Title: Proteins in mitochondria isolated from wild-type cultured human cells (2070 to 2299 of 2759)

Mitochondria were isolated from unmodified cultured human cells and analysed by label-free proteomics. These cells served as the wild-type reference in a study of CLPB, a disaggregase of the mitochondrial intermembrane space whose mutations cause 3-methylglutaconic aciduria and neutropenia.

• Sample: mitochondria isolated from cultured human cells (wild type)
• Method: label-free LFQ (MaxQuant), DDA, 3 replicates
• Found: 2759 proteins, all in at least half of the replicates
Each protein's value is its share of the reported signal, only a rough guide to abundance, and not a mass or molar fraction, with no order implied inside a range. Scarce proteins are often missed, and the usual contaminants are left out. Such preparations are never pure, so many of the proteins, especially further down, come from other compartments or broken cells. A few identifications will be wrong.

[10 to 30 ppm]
ABCA3 (Phospholipid-transporting ATPase ABCA3): known location: endosome and multivesicular body membrane; ABCB6 (ATP-binding cassette sub-family B member 6): known location: cell membrane and mitochondrion; ABCF2 (ATP-binding cassette sub-family F member 2); ABHD12 (Lysophosphatidylserine lipase ABHD12): known location: endoplasmic reticulum; ABLIM1 (Actin-binding LIM protein 1): known location: cytoplasm and cytoskeleton; AIMP1 (Aminoacyl tRNA synthase complex-interacting multifunctional protein 1): known location: nucleus and cytoplasm; AKR1B1 (Aldo-keto reductase family 1 member B1): known location: cytoplasm; ALG8 (Dolichyl pyrophosphate Glc1Man9GlcNAc2 alpha-1,3-glucosyltransferase): known location: endoplasmic reticulum; AMFR (E3 ubiquitin-protein ligase AMFR): known location: endoplasmic reticulum; ANP32A/ANP32CP (Acidic leucine-rich nuclear phosphoprotein 32 family member A): known location: nucleus and cytoplasm; AP3S1 (AP-3 complex subunit sigma-1): known location: Golgi and cytoplasmic vesicle membrane; APRT (Adenine phosphoribosyltransferase): known location: cytoplasm; ARF4 (ADP-ribosylation factor 4): known location: Golgi and membrane; ARMCX3 (Armadillo repeat-containing X-linked protein 3): known location: mitochondrion and cytoplasm; ARPC1B (Actin-related protein 2/3 complex subunit 1B): known location: cytoplasm and cytoskeleton; ARPC4 (Actin-related protein 2/3 complex subunit 4): known location: cytoplasm and cytoskeleton; ASS1 (Argininosuccinate synthase): known location: cytoplasm and cytosol; ATAD2 (ATPase family AAA domain-containing protein 2): known location: nucleus; ATP2C1 (Calcium-transporting ATPase type 2C member 1): known location: Golgi.
ATP6V0A2 (V-type proton ATPase 116 kDa subunit a 2): known location: cell membrane and endosome membrane; ATP6V1C1 (V-type proton ATPase subunit C 1): known location: cytoplasmic vesicle and secretory vesicle; AUH (Methylglutaconyl-CoA hydratase, mitochondrial): known location: mitochondrion; BACC1 (BPTF-associated chromatin complex component 1): known location: nucleus; BMI1 (Polycomb complex protein BMI-1): known location: nucleus and cytoplasm; BNIP1 (Vesicle transport protein SEC20): known location: endoplasmic reticulum and mitochondrion; BPTF (Nucleosome-remodeling factor subunit BPTF): known location: cytoplasm and nucleus; BRK1 (Protein BRICK1): known location: cytoplasm and cytoskeleton; BYSL (Bystin): known location: cytoplasm and nucleus; C6orf120 (UPF0669 protein C6orf120): known location: secreted; C8orf82 (UPF0598 protein C8orf82); CADM4 (Cell adhesion molecule 4): known location: membrane; CARMIL1 (F-actin-uncapping protein LRRC16A): known location: cytoplasm and cytoskeleton; CCDC124 (Coiled-coil domain-containing protein 124): known location: cytoplasm and cytoskeleton; CCNY (Cyclin-Y): known location: cell membrane and nucleus; CDKN2A/CDKN2B (Cyclin-dependent kinase inhibitor 2A): known location: cytoplasm and nucleus; CENPF (Centromere protein F): known location: cytoplasm and perinuclear region; CHMP4B (Charged multivesicular body protein 4b): known location: cytoplasm and cytosol; CIRBP (Cold-inducible RNA-binding protein): known location: nucleus and nucleoplasm.
CLGN (Calmegin): known location: endoplasmic reticulum; CLIC4 (Chloride intracellular channel protein 4): known location: cytoplasm and cytoskeleton; COPB2 (Coatomer subunit beta'): known location: cytoplasm and cytosol; COPS3 (COP9 signalosome complex subunit 3): known location: cytoplasm and nucleus; COPS6 (COP9 signalosome complex subunit 6): known location: nucleus and cytoplasm; CPSF1 (Cleavage and polyadenylation specificity factor subunit 1): known location: nucleus and nucleoplasm; DCAF7 (DDB1- and CUL4-associated factor 7): known location: cytoplasm and nucleus; DDX20 (Probable ATP-dependent RNA helicase DDX20): known location: cytoplasm and nucleus; DDX47 (Probable ATP-dependent RNA helicase DDX47): known location: nucleus and nucleolus; DGAT1 (Diacylglycerol O-acyltransferase 1): known location: endoplasmic reticulum; DHRS7 (Dehydrogenase/reductase SDR family member 7): known location: endoplasmic reticulum; DIDO1 (Death-inducer obliterator 1): known location: cytoplasm and nucleus; DNAJC5 (DnaJ homolog subfamily C member 5): known location: cytoplasm and cytosol; DSC2 (Desmocollin-2): known location: cell membrane and cell junction; DSTN (Destrin); ECPAS (Proteasome adapter and scaffold protein ECM29): known location: endoplasmic reticulum and endosome; EEF1E1 (Eukaryotic translation elongation factor 1 epsilon-1): known location: cytoplasm and cytosol; EFNB2 (Ephrin-B2): known location: cell membrane and cell junction; ELOVL5 (Very long chain fatty acid elongase 5): known location: endoplasmic reticulum and cell projection.
EMB (Embigin): known location: cell membrane and synapse; ENDOD1 (Endonuclease domain-containing 1 protein): known location: secreted; EPB41L5 (Band 4.1-like protein 5): known location: cytoplasm and cell junction; ERLIN1 (Erlin-1): known location: endoplasmic reticulum; ERO1B (ERO1-like protein beta): known location: endoplasmic reticulum; EXOC5 (Exocyst complex component 5): known location: cytoplasm and midbody; EXOSC3 (Exosome complex component RRP40): known location: cytoplasm and nucleus; FAM241B (Protein FAM241B): known location: membrane; FAS (Tumor necrosis factor receptor superfamily member 6): known location: cell membrane and membrane raft; FIP1L1 (Pre-mRNA 3'-end-processing factor FIP1): known location: nucleus; FOXRED1 (FAD-dependent oxidoreductase domain-containing protein 1): known location: mitochondrion; FUCA1 (Tissue alpha-L-fucosidase): known location: lysosome; G6PD (Glucose-6-phosphate 1-dehydrogenase): known location: cytoplasm and cytosol; GDI1 (Rab GDP dissociation inhibitor alpha): known location: cytoplasm and Golgi; GEMIN4 (Gem-associated protein 4): known location: cytoplasm and nucleus; GLB1L2 (Beta-galactosidase-1-like protein 2): known location: secreted; GNAQ (Guanine nucleotide-binding protein G(q) subunit alpha): known location: cell membrane and Golgi; GNL3 (Guanine nucleotide-binding protein-like 3): known location: nucleus and nucleolus; GOLGA7 (Golgin subfamily A member 7): known location: Golgi.
GPRIN1 (G protein-regulated inducer of neurite outgrowth 1): known location: cell membrane and cell projection; GTF3C2 (General transcription factor 3C polypeptide 2): known location: nucleus; GTF3C3 (General transcription factor 3C polypeptide 3): known location: nucleus; HOMER1 (Homer protein homolog 1): known location: cytoplasm and postsynaptic density; HRAS (GTPase HRas): known location: cell membrane and Golgi; HSPA14 (Heat shock 70 kDa protein 14): known location: cytoplasm and cytosol; HSPH1 (Heat shock protein 105 kDa): known location: cytoplasm; ICMT (Protein-S-isoprenylcysteine O-methyltransferase): known location: endoplasmic reticulum; IRF2BP1 (Interferon regulatory factor 2-binding protein 1): known location: nucleus; ITGA1 (Integrin alpha-1): known location: membrane; ITGA5 (Integrin alpha-5): known location: cell membrane and cell junction; JAM3 (Junctional adhesion molecule C): known location: cell membrane and cell junction; KIDINS220 (Kinase D-interacting substrate of 220 kDa): known location: membrane and late endosome; KPNA3 (Importin subunit alpha-4): known location: cytoplasm and nucleus; KPNA4 (Importin subunit alpha-3): known location: cytoplasm and nucleus; LACTB2 (Endoribonuclease LACTB2): known location: mitochondrion; LAMTOR2 (Ragulator complex protein LAMTOR2): known location: late endosome membrane and lysosome; LCLAT1 (Lysocardiolipin acyltransferase 1): known location: endoplasmic reticulum; LRRC8A (Volume-regulated anion channel subunit LRRC8A): known location: cell membrane and lysosome.
LSG1 (Large subunit GTPase 1 homolog): known location: cytoplasm and endoplasmic reticulum; MARK3 (MAP/microtubule affinity-regulating kinase 3): known location: cell membrane and cell projection; MBOAT7 (Membrane-bound acylglycerophosphatidylinositol O-acyltransferase MBOAT7): known location: endoplasmic reticulum; MCAM (Cell surface glycoprotein MUC18): known location: membrane; METTL17 (Ribosome assembly protein METTL17, mitochondrial): known location: mitochondrion; MFAP1 (Microfibrillar-associated protein 1): known location: nucleus; MGAT2 (Alpha-1,6-mannosyl-glycoprotein 2-beta-N-acetylglucosaminyltransferase): known location: Golgi; MINPP1 (Multiple inositol polyphosphate phosphatase 1): known location: endoplasmic reticulum and secreted; MORC2 (ATPase MORC2): known location: nucleus and cytoplasm; MOXD1 (DBH-like monooxygenase protein 1): known location: endoplasmic reticulum; MPG (DNA-3-methyladenine glycosylase): known location: cytoplasm and mitochondrion; MPP2 (MAGUK p55 subfamily member 2): known location: cytoplasm and cytoskeleton; MTFR1 (Mitochondrial fission regulator 1): known location: mitochondrion; MTFR1L (Mitochondrial fission regulator 1-like): known location: mitochondrion; MUL1 (Mitochondrial ubiquitin ligase activator of NFKB 1): known location: mitochondrion and peroxisome; NAA15 (N-alpha-acetyltransferase 15, NatA auxiliary subunit): known location: cytoplasm and nucleus; NACC1 (Nucleus accumbens-associated protein 1): known location: nucleus and cytoplasm; NAGLU (Alpha-N-acetylglucosaminidase): known location: lysosome; NECAP2 (Adaptin ear-binding coat-associated protein 2): known location: cytoplasmic vesicle and clathrin-coated vesicle membrane.
NHERF1 (Na(+)/H(+) exchange regulatory cofactor NHE-RF1): known location: cytoplasm and apical cell membrane; NKRF (NF-kappa-B-repressing factor): known location: nucleus and nucleolus; NME3 (Nucleoside diphosphate kinase 3): known location: mitochondrion and cytoplasm; NSD2 (Histone-lysine N-methyltransferase NSD2): known location: nucleus and chromosome; NUBPL (Iron-sulfur cluster transfer protein NUBPL): known location: mitochondrion; NUDT9 (ADP-ribose pyrophosphatase, mitochondrial): known location: mitochondrion; NUMB (Protein numb homolog): known location: cell membrane and endosome membrane; NUP43 (Nucleoporin Nup43): known location: chromosome and centromere; NUP58 (Nucleoporin p58/p45): known location: nucleus and nuclear pore complex; NXF1 (Nuclear RNA export factor 1): known location: nucleus and nucleoplasm; OS9 (Protein OS-9): known location: endoplasmic reticulum; OSBPL11 (Oxysterol-binding protein-related protein 11): known location: late endosome membrane and Golgi; P3H3 (Prolyl 3-hydroxylase 3): known location: endoplasmic reticulum; PCDH7 (Protocadherin-7): known location: cell membrane; PDAP1 (28 kDa heat- and acid-stable phosphoprotein); PDCD6 (Programmed cell death protein 6): known location: endoplasmic reticulum and cytoplasmic vesicle; PDF (Peptide deformylase, mitochondrial): known location: mitochondrion; PFDN2 (Prefoldin subunit 2): known location: nucleus and cytoplasm; PFDN6 (Prefoldin subunit 6).
PHF6 (PHD finger protein 6): known location: nucleus and nucleolus; PIGK (GPI-anchor transamidase): known location: endoplasmic reticulum; PIP4K2B (Phosphatidylinositol 5-phosphate 4-kinase type-2 beta): known location: endoplasmic reticulum and cell membrane; PLRG1 (Pleiotropic regulator 1): known location: nucleus; PNKD (Probable thioesterase PNKD): known location: cell membrane and mitochondrion; POLR2E (DNA-directed RNA polymerases I, II, and III subunit RPABC1): known location: nucleus and nucleolus; PPIC (Peptidyl-prolyl cis-trans isomerase C): known location: cytoplasm; PPP1R9B (Neurabin-2): known location: cytoplasm and cytoskeleton; PPP2R5C (Serine/threonine-protein phosphatase 2A 56 kDa regulatory subunit gamma isoform): known location: nucleus and chromosome; PRKAR1A (cAMP-dependent protein kinase type I-alpha regulatory subunit): known location: cell membrane; PRKCD (Protein kinase C delta type): known location: cytoplasm and perinuclear region; PRNP (Major prion protein): known location: cell membrane and Golgi; PRPF4 (U4/U6 small nuclear ribonucleoprotein Prp4): known location: nucleus; PRPSAP2 (Phosphoribosyl pyrophosphate synthase-associated protein 2); PRXL2A (Peroxiredoxin-like 2A): known location: cytoplasm and secreted; PSMA4 (Proteasome subunit alpha type-4): known location: cytoplasm and nucleus; PSMB2 (Proteasome subunit beta type-2): known location: cytoplasm and nucleus; PSMC2 (26S proteasome regulatory subunit 7): known location: cytoplasm; PSMD12 (26S proteasome non-ATPase regulatory subunit 12).
PSMD2 (26S proteasome non-ATPase regulatory subunit 2); PSMD3 (26S proteasome non-ATPase regulatory subunit 3); PTGR3 (Prostaglandin reductase 3): known location: peroxisome; QTRT1 (Queuine tRNA-ribosyltransferase catalytic subunit 1): known location: cytoplasm and mitochondrion; RAB5B (Ras-related protein Rab-5B): known location: cell membrane and early endosome membrane; RAC3/RAC2 (Ras-related C3 botulinum toxin substrate 3): known location: cytoplasm and endomembrane system; RBM15 (RNA-binding protein 15): known location: nucleus and nucleoplasm; RBM17 (Splicing factor 45): known location: nucleus; RDH10 (Retinol dehydrogenase 10): known location: microsome membrane and endoplasmic reticulum; REEP2 (Receptor expression-enhancing protein 2): known location: membrane; RETREG3 (Reticulophagy regulator 3): known location: endoplasmic reticulum; RMND1 (Required for meiotic nuclear division protein 1 homolog): known location: mitochondrion; RO60 (RNA-binding protein RO60): known location: cytoplasm; ROCK1 (Rho-associated protein kinase 1): known location: cytoplasm and cytoskeleton; RXRB (Retinoic acid receptor RXR-beta): known location: nucleus and cytoplasm; SBDS (Ribosome maturation protein SBDS): known location: cytoplasm and nucleus; SDC1 (Syndecan-1): known location: membrane and secreted; SDC2 (Syndecan-2): known location: membrane; SDF2 (Stromal cell-derived factor 2): known location: secreted.
SEC24A (Protein transport protein Sec24A): known location: cytoplasmic vesicle and copii-coated vesicle membrane; SEH1L (Nucleoporin SEH1): known location: chromosome and centromere; SH3GL1 (Endophilin-A2): known location: cytoplasm and early endosome membrane; SIAE (Sialate O-acetylesterase): known location: lysosome and cytoplasm; SIX1/SIX2 (Homeobox protein SIX1): known location: nucleus and cytoplasm; SKIC3 (Superkiller complex protein 3): known location: cytoplasm and nucleus; SKIC8 (Superkiller complex protein 8): known location: nucleus and cytoplasm; SLC1A4 (Neutral amino acid transporter A): known location: membrane and melanosome; SLC25A21 (Mitochondrial 2-oxodicarboxylate carrier): known location: mitochondrion; SLC25A32 (Solute carrier family 25 member 32): known location: mitochondrion; SLC27A3 (Long-chain fatty acid transport protein 3): known location: mitochondrion; SLC30A9 (Proton-coupled zinc antiporter SLC30A9, mitochondrial): known location: mitochondrion and nucleus; SLC7A2 (Cationic amino acid transporter 2): known location: cell membrane; SNX6 (Sorting nexin-6): known location: early endosome and early endosome membrane; SPAG9 (C-Jun-amino-terminal kinase-interacting protein 4): known location: cytoplasm and perinuclear region; SPEN (Msx2-interacting protein): known location: nucleus; SPG7 (Mitochondrial inner membrane m-AAA protease component paraplegin): known location: mitochondrion; SRP72 (Signal recognition particle subunit SRP72): known location: cytoplasm and endoplasmic reticulum; SRSF11 (Serine/arginine-rich splicing factor 11): known location: nucleus.
STX17 (Syntaxin-17): known location: endoplasmic reticulum and smooth endoplasmic reticulum membrane; STXBP2 (Syntaxin-binding protein 2); SUN1 (SUN domain-containing protein 1): known location: nucleus; SUPT5H (Transcription elongation factor SPT5): known location: nucleus; TBC1D24 (TBC1 domain family member 24): known location: cell membrane and cytoplasm; TBL3 (Transducin beta-like protein 3): known location: nucleus and nucleolus; TFG (Protein TFG): known location: endoplasmic reticulum; THOC3 (THO complex subunit 3): known location: nucleus; TMEM160 (Transmembrane protein 160): known location: mitochondrion; TNFRSF10B (Tumor necrosis factor receptor superfamily member 10B): known location: membrane; TNPO3 (Transportin-3): known location: nucleus and cytoplasm; TOR1A (Torsin-1A): known location: endoplasmic reticulum and nucleus; TP53BP1 (TP53-binding protein 1): known location: nucleus and chromosome; TPP2 (Tripeptidyl-peptidase 2): known location: cytoplasm and nucleus; TRIM27 (Zinc finger protein RFP): known location: nucleus and cytoplasm; TRIP12 (E3 ubiquitin-protein ligase TRIP12): known location: nucleus and nucleoplasm; TRRAP (Transformation/transcription domain-associated protein): known location: nucleus; TSN (Translin): known location: cytoplasm and nucleus; TWF1 (Twinfilin-1): known location: cytoplasm and cytoskeleton.
TYMS (Thymidylate synthase): known location: nucleus and cytoplasm; TYSND1 (Peroxisomal leader peptide-processing protease): known location: peroxisome; UBAC2 (Ubiquitin-associated domain-containing protein 2): known location: endoplasmic reticulum; UBE2E3/UBE2E2 (Ubiquitin-conjugating enzyme E2 E3): known location: nucleus and cytoplasm; UBL4A (Ubiquitin-like protein 4A): known location: cytoplasm and cytosol; UMPS (Uridine 5'-monophosphate synthase); UQCC3 (Ubiquinol-cytochrome-c reductase complex assembly factor 3): known location: mitochondrion; USF1 (Upstream stimulatory factor 1): known location: nucleus; USO1 (General vesicular transport factor p115): known location: cytoplasm and cytosol; USP14 (Ubiquitin carboxyl-terminal hydrolase 14): known location: cytoplasm and cell membrane; USP33 (Ubiquitin carboxyl-terminal hydrolase 33): known location: cytoplasm and perinuclear region; UTP15 (U3 small nucleolar RNA-associated protein 15 homolog): known location: nucleus and nucleolus; VEZT (Vezatin): known location: cell membrane and cell projection; VPS13C (Intermembrane lipid transfer protein VPS13C): known location: mitochondrion and lipid droplet; WASF2 (Actin-binding protein WASF2): known location: cytoplasm and cytoskeleton; XAB2 (Pre-mRNA-splicing factor SYF1): known location: nucleus; YTHDC1 (YTH domain-containing protein 1): known location: nucleus; YTHDC2 (3'-5' RNA helicase YTHDC2): known location: cytoplasm and perinuclear region; ZC3HAV1 (Zinc finger CCCH-type antiviral protein 1): known location: cytoplasm and nucleus.
ZNF445 (Zinc finger protein 445): known location: nucleus; ZYX (Zyxin): known location: cytoplasm and cytoskeleton.